== Adhfe1 – Hydroxyacid-oxoacid transhydrogenase, mitochondrial, Mus musculus [Q8R0N6] ==

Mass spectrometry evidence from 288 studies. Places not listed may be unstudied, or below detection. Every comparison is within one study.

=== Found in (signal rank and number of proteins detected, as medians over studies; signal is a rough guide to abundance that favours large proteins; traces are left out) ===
- brown adipose tissue; no. 370 of 3800 (12 studies, middle half 270 to 450)
- adipose tissue; no. 600 of 6500 (1 study)
- kidney cortex; no. 310 of 1700 (1 study)
- heart infarct border zone; no. 480 of 2900 (1 study)
- epididymal white adipose tissue; no. 620 of 4800 (5 studies, 530 to 1200)
- left ventricle; no. 630 of 4700 (6 studies, 520 to 1700)
- gonadal white adipocytes; no. 830 of 7600 (1 study)
- kidney; no. 660 of 4600 (27 studies, middle half 440 to 790)
- right ventricle; no. 680 of 4800 (4 studies, 510 to 1500)
- gonadal adipose tissue; no. 860 of 6400 (1 study)
- subcutaneous white adipose tissue; no. 960 of 6100 (3 studies, 900 to 1500)
- heart left ventricle; no. 730 of 3500 (4 studies, 510 to 1200)
- primary hepatocytes; no. 870 of 4900 (2 studies, 770 to 970)
- kidney tubules; no. 1000 of 6100 (2 studies, 860 to 1100)
- subcutaneous adipose tissue; no. 1000 of 6200 (2 studies, 600 to 1500)
- liver; no. 900 of 4500 (93 studies, middle half 730 to 1100)
- skeletal muscle fibers; no. 580 of 1800 (1 study)
- cardiomyocytes; no. 590 of 1800 (3 studies, 360 to 590)
- gonadal white adipose tissue; no. 460 of 1000 (1 study)
- hepatocytes; no. 940 of 3900 (5 studies, 410 to 1300)
- visceral adipose tissue; no. 1200 of 6300 (2 studies, 680 to 1700)
- heart; no. 910 of 3500 (34 studies, middle half 690 to 1200)
- astrocytes; no. 1300 of 6800 (2 studies, 1200 to 1400)
- diaphragm; no. 1500 of 6100 (1 study)
- orthotopic ovarian tumor; no. 580 of 930 (1 study)
- left atrium; no. 1500 of 5300 (2 studies, 1300 to 1800)
- right atrium; no. 1600 of 5500 (2 studies, 1500 to 1700)
- soleus muscle; no. 1500 of 4500 (6 studies, 520 to 1800)
- kidney (Mus musculus with Mouse kidney parvovirus); no. 1100 of 2100 (1 study)
- hippocampal neurons; no. 2000 of 7300 (2 studies)
- gastrocnemius muscle; no. 1500 of 4100 (3 studies, 1000 to 2000)
- lacrimal gland; no. 960 of 1500 (1 study)
- 3T3-L1 adipocytes; no. 1200 of 2200 (1 study)
- quadriceps muscle; no. 1700 of 4200 (2 studies, 1600 to 1800)
- muscle; no. 1600 of 3500 (2 studies, 1200 to 1900)
- skeletal muscle; no. 1600 of 3700 (8 studies, middle half 1300 to 2100)
- tibialis anterior muscle; no. 1300 of 2500 (2 studies, 940 to 1700)
- glomerulus; no. 1800 of 4200 (3 studies, 1100 to 1900)
- cortical cultures; no. 1800 of 4200 (1 study)
- cortex; no. 2300 of 6700 (1 study)
- triceps brachii muscle; no. 1300 of 2000 (1 study)
- aorta; no. 2000 of 4200 (2 studies, 1600 to 2400)
- stomach; no. 2600 of 7400 (2 studies)
- muscle-tendon junction; no. 1800 of 3400 (1 study)
- cortical cultures (Mus musculus with Human alphaherpesvirus 1); no. 2000 of 4100 (1 study)
- tendon; no. 1900 of 3600 (1 study)
- rectus femoris muscle; no. 1700 of 2700 (1 study)
- brain endothelial cells; no. 2400 of 5500 (3 studies, 2400 to 2900)
- pancreas; no. 2900 of 7400 (2 studies, 2700 to 3000)
- forebrain; no. 3100 of 7600 (1 study)
- BV-2 cells; no. 3200 of 8100 (1 study)
- thymus; no. 3200 of 7800 (3 studies, 2000 to 5400)
- circle of Willis; no. 2400 of 4000 (1 study)
- mixed forebrain culture; no. 2200 of 3300 (1 study)
- testis; no. 3700 of 8400 (1 study)
- spinal cord stem cell cultures; no. 2900 of 4900 (1 study)
- spleen; no. 3900 of 8800 (2 studies, 2900 to 4800)
- splenic red pulp macrophages; no. 3300 of 6400 (1 study)
- Hoxb8-derived macrophages; no. 2800 of 4300 (1 study)
- lung; no. 3800 of 7900 (5 studies, 1700 to 6500)
- sperm; no. 3000 of 4700 (2 studies, 2600 to 3300)
- hypothalamus; no. 3700 of 7100 (3 studies, 2900 to 4200)
- frontal cortex; no. 3200 of 5400 (2 studies, 2500 to 4000)
- ovary; no. 3700 of 6900 (2 studies, 3300 to 4100)
- thalamus; no. 4300 of 8800 (1 study)
- cortical neurons; no. 3800 of 6900 (1 study)
- thoracic aorta; no. 4000 of 7900 (1 study)
- dentate gyrus; no. 3100 of 4700 (1 study)
- cancer-associated fibroblasts; no. 3400 of 5500 (1 study)
- cerebral cortex; no. 3900 of 6900 (4 studies, 2500 to 4900)
- hippocampus; no. 4000 of 7000 (8 studies, middle half 3300 to 4300)
- prefrontal cortex; no. 3900 of 6400 (1 study)
- cerebellum; no. 4000 of 6500 (2 studies, 3300 to 4700)
- brain; no. 3900 of 6300 (18 studies, middle half 2900 to 4600)
- glomeruli; no. 4900 of 9700 (1 study)
- cortical astrocytes; no. 4100 of 6500 (1 study)
- nucleus accumbens; no. 3700 of 5400 (1 study)
- kidney glomerulus; no. 4800 of 8800 (1 study)
- IMG microglial cells; no. 4900 of 8100 (1 study)
- striatum; no. 4600 of 7200 (2 studies, 4000 to 5200)
- forearm bone; no. 4400 of 6400 (1 study)
- mammary xenograft tumor (Homo sapiens with Mus musculus); no. 5100 of 8300 (1 study)
- retina; no. 5200 of 7700 (1 study)
- primary neurons; no. 5700 of 9200 (1 study)
- colon; no. 6000 of 8800 (1 study)

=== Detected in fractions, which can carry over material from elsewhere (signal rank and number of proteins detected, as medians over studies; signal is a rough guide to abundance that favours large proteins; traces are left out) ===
- kidney, mitochondria; no. 160 of 1600 (1 study)
- kidney, extracted fraction; no. 210 of 2300 (1 study)
- kidney tubular epithelial cells, mitochondria; no. 180 of 1400 (1 study)
- brown adipose tissue, mitochondria; no. 200 of 1100 (6 studies, 150 to 310)
- heart, mitochondria; no. 240 of 1300 (6 studies, 190 to 330)
- liver, cytoplasm; no. 820 of 6600 (1 study)
- liver, mitochondria; no. 460 of 2000 (5 studies, 230 to 480)
- kidney, nuclear extract; no. 900 of 7200 (1 study)
- brown adipocytes, mitochondria; no. 600 of 3200 (1 study)
- primary hepatocytes, insoluble fraction; no. 640 of 2200 (1 study)
- liver, nuclear extract; no. 1100 of 6500 (1 study)
- heart, membranes; no. 990 of 4900 (1 study)
- gastrocnemius muscle, soluble fraction; no. 1000 of 4300 (1 study)
- gonadal white adipocytes, culture medium; no. 1600 of 6900 (1 study)

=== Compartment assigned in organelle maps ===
- mitochondrion; liver

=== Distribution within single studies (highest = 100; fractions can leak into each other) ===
- kidney mitochondria 100, liver mitochondria 92, brown adipose tissue mitochondria 72, heart mitochondria 31
- left ventricle 100, right ventricle 96, left atrium 29, right atrium 21
- kidney 100, liver 61, brain 16
- kidney 100, thymus 2, lung 1
- BV-2 cells 100, microglia 4
- kidney 100, liver 69, brain 14
- gonadal adipose tissue 100, subcutaneous white adipose tissue 85, kidney 82, heart 79, down to brain 6
- tectum 100, frontal cortex 71, olfactory bulb 67, striatum 64, down to cerebellum 37

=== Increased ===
- aorta segments of adult male Ldlr-/- mice; angiotensin II infusion vs saline: 2.6x (n=48)
- single pre-implantation mouse embryos; L-carnitine vs none, both under mTOR inhibitor for 5 days: quantified only in 5 d mTORi + carnitine (n=4)
- corpus callosum of mice; lysolecithin lesion at 7 dpi vs no injection: 1.6x (n=4)
- corpus callosum of mice; lysolecithin lesion at 14 dpi vs no injection: 1.7x (n=5)
- gastrocnemius muscle of adult male mice; COX10 knockout vs wild type: 2.4x (n=3)
- immortalized adult-derived mouse microglial (IMG) cells; LPS (24 h) vs untreated, in wild type cells: 2.2x (n=3)
- immortalized adult-derived mouse microglial (IMG) cells; LPS (24 h) vs untreated, in Kdm5b knockout cells: 1.9x (n=3)
- kidney of C57BL/6J mice; 4 weeks vs 1 week of age: 3.1x (n=10)
- liver tissue of adult male C57BL/6N mice on a chow diet; IMT vs vehicle, both on a chow diet: 1.5x (n=3)
- liver tissue of adult male C57BL/6N mice on a high-fat diet; IMT vs vehicle, both on a high-fat diet: 2x (n=3)
- ultrapure mitochondria isolated from liver of adult male C57BL/6N mice on a high-fat diet; IMT vs vehicle, both on a high-fat diet: 1.7x (n=3)
- cytoplasmic fraction of livers from 3-month-old C57BL/6 mice; p62 T352A knock-in vs p62 wild type, both with hepatocyte Atg7 knockout: 1.9x
- liver of mice; high-fat diet vs low-fat diet: 1.5x (n=5)
- allograft tumors of mouse melanoma cells grown in C57BL/6 mice; Ndufs4 knockout vs non-targeting control: 1.4x (n=4)
- primary hepatocytes isolated from liver of adult male C57BL/6NTac mice and 2D-cultured vs liver of adult male C57BL/6NTac mice; 24 h 2D culture of primary hepatocytes vs whole liver: 2.9x (n=8)
- subcutaneous white adipose tissue of male C57BL/6J mice; cold (5 °C) vs thermoneutral (30 °C), 3 weeks: 1.8x (n=5)
- testis of 21-month-old male C57BL/6J mice; young plasma sEV injection vs PBS injection: 1.5x (n=4)
- white adipose tissue of mice; 5% protein vs 20% protein diet, both high-carbohydrate, wild type: 1.7x (n=4)

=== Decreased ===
- 3T3-L1 adipocytes differentiated in culture; Lactobacillus reuteri lysate vs untreated, day 8 of differentiation: 2.4x (n=4)
- epididymal visceral white adipose tissue of mice; 4 weeks high-fat diet then 4 weeks chow vs 8 weeks regular chow: 8.6x (n=5)
- hearts of 26-day-old Bud23 fl/fl mice; Bud23 knockout (Mck-Cre) vs Cre-negative littermate control: 3.8x (n=3)
- heart tissue of mice; heterozygous Chchd10 mutant knock-in vs wild type: 1.5x (n=4)
- Percoll-purified mitochondria from hearts of mice; Tfam knockout vs control: 1.6x (n=2)
- Percoll-purified mitochondria from hearts of mice; Twnk knockout vs control: 1.6x (n=3)
- hearts of mice; AAV wild-type Rbm20 vs PBS, in wild-type mice: 1.4x (n=4)
- kidney of adult mice; unilateral ureteral obstruction vs sham operation: 91x (n=5)
- extracted fraction of kidneys from mice; Pkd1nl/nl vs wild type: 2.2x (n=4)
- mitochondria isolated from liver of adult C3H/HeJ mice; DEN-induced tumor vs saline-treated liver: 1.7x (n=8)
- mitochondria isolated from liver of adult C3H/HeJ mice; DEN-induced tumor vs nontumor tissue of DEN-treated mice: 2.9x (n=9)
- liver of C57BL/6N-background mice; Apc/Smad4 intestinal cancer cachexia vs wild-type littermates, females: 1.4x (n=2)
- liver of C57BL/6N-background mice; Apc/Smad4 intestinal cancer cachexia vs wild-type littermates, males: 1.4x (n=2)
- liver of BALB/c nude mice; SEKI melanoma xenograft cachexia vs tumour-free controls, females: 1.5x (n=2)
- liver of mice; Coasy ASO vs control ASO, both on CDAHFD: 1.9x (n=6)
- liver of male C57BL/6 mice; CCl4 vs olive oil control: 1.6x (n=3)
- liver of adult C57BL/6 mice; NRF1 knockout vs control: 2.1x (n=12)
- livers of adult female mice after 24 h fasting; hepatocyte Tsc1 knockout with RagA GTP vs wild type: 1.9x (n=4)
- cytoplasmic fraction of livers from 3-month-old C57BL/6 mice; hepatocyte-specific Atg7 knockout vs control: 2.2x
- cytoplasmic fraction of livers from 3-month-old C57BL/6 mice; hepatocyte Atg7 knockout with p62 S351A vs control: 1.5x
- right ventricle of mice; Pkp2 conditional knockout vs control: 1.7x (n=5)
- tibialis anterior skeletal muscle of adult mice; p300/CBP double knockout (day 5) vs wild type: 1.4x (n=3)
- visceral white adipose tissue of adult male C57BL/6 mice; high-fat diet vs control diet: 1.7x (n=6)
- visceral white adipose tissue of adult male C57BL/6 mice; high-fat diet in low responders vs control diet: 1.6x (n=6)

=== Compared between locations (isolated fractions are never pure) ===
- Mus musculus; isolated brain endothelial cells vs full brain tissue: 2.7x higher (n=4)
- Mus musculus mitochondria; heart vs brown adipose tissue: 2.2x lower (n=5)
- Mus musculus mitochondria; heart vs skeletal muscle mitochondria, fed: 2.3x higher (n=5)
- Mus musculus; kidney vs brain: 6.2x higher (n=2)
- Mus musculus; kidney vs brain: 6.9x higher (n=2)
- Mus musculus nuclear extract; kidney vs liver, ZT7: 3.3x higher (n=3)
- heart tissue of mice; left atrium vs left ventricle: 3.4x lower (n=3)
- Mus musculus mitochondria; liver vs heart: 3x higher (n=5)
- Mus musculus; liver vs brain: 3.8x higher (n=2)
- Mus musculus; liver vs brain: 4.8x higher (n=2)
- Mus musculus; lung vs kidney: 74x lower (n=3)
- Mus musculus nuclear extract; lung vs liver, ZT10: 12x lower (n=3)
- heart tissue of mice; right atrium vs right ventricle: 4.4x lower (n=3)

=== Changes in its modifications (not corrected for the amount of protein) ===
- S94 and/or S96 phosphorylation (Q8R0N6): mouse NIH3T3 cell clones stably expressing human Erk1; day 3 vs day 1 after plating, Erk1 R84H: 8.6x lower (n=3)